# Proteins of omental visceral adipose tissue from people with severe obesity [1-225 of 2255]

Visceral fat was taken from the greater omentum of adults with class II–III obesity during bariatric surgery. Whole tissue pieces were lysed and analysed by label-free mass spectrometry. The omentum is a fat-filled apron covered by a mesothelial cell layer, so it contains epithelial-like cells as well as adipocytes and stroma.

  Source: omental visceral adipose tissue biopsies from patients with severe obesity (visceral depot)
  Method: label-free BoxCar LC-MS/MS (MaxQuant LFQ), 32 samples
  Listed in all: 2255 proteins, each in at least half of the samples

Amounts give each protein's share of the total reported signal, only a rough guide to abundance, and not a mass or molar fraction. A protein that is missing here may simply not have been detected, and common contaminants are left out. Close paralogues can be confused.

Gene name	Share (ppm)	Found in
ALB	210000	32/32
HBB	73000	32/32
HBA1	49000	32/32
VIM	35000	32/32
ACTG1	25000	32/32
COL6A3	18000	32/32
PLIN4	16000	32/32
ANXA2/ANXA2P2	16000	32/32
AHNAK	13000	32/32
AOC3	12000	32/32
IGHG1	11000	32/32
PLIN1	10000	32/32
FABP4	10000	32/32
HSPG2	8700	32/32
TF	8400	32/32
APOA1	7900	32/32
COL1A2	7700	32/32
H3-3A	7600	32/32
H4C1	7400	32/32
SERPINA1	7100	32/32
COL6A1	7000	32/32
ADH1B	6900	32/32
EHD2	6700	32/32
CRYAB	6600	32/32
ANXA1	6000	32/32
SPTAN1	6000	32/32
C3	5800	32/32
LUM	5700	32/32
SPTBN1	5100	32/32
H2AC20/H2AC18	5000	32/32
GPD1	4700	32/32
ANXA6	4500	32/32
ANXA5	4500	32/32
IGKC	4400	32/32
FASN	4200	32/32
COL6A2	4200	32/32
LMNA	4200	32/32
FBN1	3900	32/32
HP	3900	32/32
OGN	3900	32/32
MYH9	3900	32/32
H2BC9/H2BC18	3800	32/32
MYO1C	3800	32/32
TUBA1B	3700	32/32
DCN	3700	32/32
CD36	3600	32/32
CAVIN1	3400	32/32
CES1	3400	32/32
LDHA	3300	32/32
FGG	3200	32/32
FLNA	3200	32/32
IGLC2	3100	32/32
EEF1A1/EEF1A1P5	2900	32/32
LDHB	2800	32/32
CAV1	2800	32/32
TUBB2B	2800	32/32
LGALS1	2700	32/32
GAPDH	2600	32/32
A2M	2600	32/32
ALDOA	2500	32/32
IGHA1	2500	32/32
FGA	2500	32/32
LAMA4	2500	32/32
VCL	2400	32/32
COL1A1	2400	32/32
ALDH2	2400	32/32
COL4A1	2300	32/32
EPHX1	2200	32/32
ENO1	2200	32/32
LAMC1	2200	32/32
COL4A2	2200	32/32
IGHG2	2200	32/32
FGB	2100	32/32
TLN2	2100	32/32
PRELP	2100	32/32
TLN1	2000	32/32
TKT	2000	32/32
LAMB2	1900	32/32
PRDX2	1900	32/32
CAT	1900	32/32
HPX	1900	32/32
LIPE	1800	32/32
ACSL1	1800	32/32
PRDX6	1800	32/32
ACTC1	1800	32/32
HSPB6	1700	32/32
UGP2	1700	32/32
HBD	1700	32/32
MSN	1700	32/32
iRT-fusion-cRAP	1700	32/32
YWHAE	1600	32/32
CA1	1600	32/32
ATP5F1B	1600	32/32
CLTC	1500	32/32
PGK1	1500	32/32
SELENBP1	1500	32/32
ACTN1	1500	32/32
PLEC	1500	32/32
S100A6	1400	32/32
FHL1	1400	32/32
AKR1C1	1400	32/32
ATP5F1A	1300	32/32
HSPB1	1300	32/32
APOB	1300	32/32
YWHAZ	1300	32/32
HSPA1B/HSPA1A	1200	32/32
PPIA	1200	32/32
HSP90AA1	1200	32/32
DYNC1H1	1200	32/32
GPI	1200	32/32
TPI1	1200	32/32
PRDX1	1200	32/32
NID1	1200	32/32
P4HB	1100	32/32
LAMB1	1100	32/32
HSPA8	1100	32/32
PYGL	1100	32/32
NID2	1100	32/32
H1-2	1100	32/32
POSTN	1100	32/32
ALDH1A1	1100	32/32
MDH1	1100	32/32
IGHG3	1100	32/32
ORM1	1000	32/32
HSPA5	1000	32/32
IGHM	1000	32/32
GSN	990	32/32
CAVIN2	990	32/32
HSP90B1	990	32/32
MCAM	960	32/32
GNAI1	940	32/32
VCP	920	32/32
PGM1	910	32/32
F13A1	900	32/32
RPS27A/UBA52/UBB/…	900	32/32
FN1	890	32/32
C4B	890	32/32
IDH1	880	32/32
ASPN	870	32/32
YWHAG	860	32/32
PGD	860	32/32
ASPH	840	32/32
TNXB	830	32/32
BCAP31	830	32/32
APOA2	830	32/32
CAVIN3	820	32/32
HADHA	810	32/32
CYB5R3	790	32/32
PDIA3	790	32/32
ESYT1	790	32/32
HADHB	790	32/32
PKM	790	32/32
MAOA	770	32/32
TUBB4B	760	32/32
ACTN4	760	32/32
PEBP1	760	32/32
BGN	750	32/32
CALM3/CALM2/CALM1	750	32/32
S100A11	750	32/32
GSTP1	740	32/32
TNS1	740	32/32
KRT8	730	32/32
SLC25A6	730	32/32
FTL	730	32/32
SORBS1	720	32/32
RTN4	690	32/32
MGST1	680	32/32
PFN1	660	32/32
CS	660	32/32
BLVRB	660	32/32
SERPINA3	650	32/32
HSPD1	640	32/32
PGAM1	620	32/32
TPM4	620	32/32
FLNB	620	32/32
ACADVL	620	32/32
PRXL2A	610	32/32
GC	600	32/32
PCYOX1	600	32/32
ACAA2	590	32/32
CP	590	32/32
ACO1	580	32/32
FABP5	580	32/32
SLC4A1	580	32/32
TGFBI	580	32/32
TAGLN	580	32/32
KRT19	570	31/32
NME2	560	32/32
COL14A1	550	32/32
GANAB	550	32/32
RRAS	550	32/32
APOA4	550	32/32
GNB1	540	32/32
MGLL	540	32/32
IQGAP1	530	32/32
ALDH9A1	530	32/32
FERMT2	530	32/32
CFL1	520	32/32
COL15A1	520	32/32
LGALS3	510	32/32
HADH	500	32/32
ACAT1	500	32/32
RETSAT	490	32/32
CFB	490	32/32
TTR	490	32/32
S100A10	490	32/32
PARK7	490	32/32
EEF2	490	32/32
APMAP	490	32/32
CALR	480	32/32
NQO1	480	31/32
S100A4	480	32/32
PPIB	470	32/32
ACACB	470	32/32
MTHFD1	470	32/32
CANX	460	32/32
AKR1C2	460	32/32
RAB1B/RAB1C	450	32/32
SOD3	450	32/32
EPB41L2	440	32/32
CTSD	440	32/32
HSP90AB1	440	32/32
ITGB1	440	32/32
PHGDH	430	32/32
HNRNPA2B1	430	32/32

Albumin and haemoglobin rank highest, reflecting plasma and blood retained in the vascularised tissue. Adipocyte proteins follow: perilipin-4 and perilipin-1, FABP4, AOC3, GPD1, FASN and CD36. Keratin 19 is consistent with the mesothelium lining the omentum, and small leucine-rich matrix proteins such as mimecan (OGN), decorin and lumican are prominent.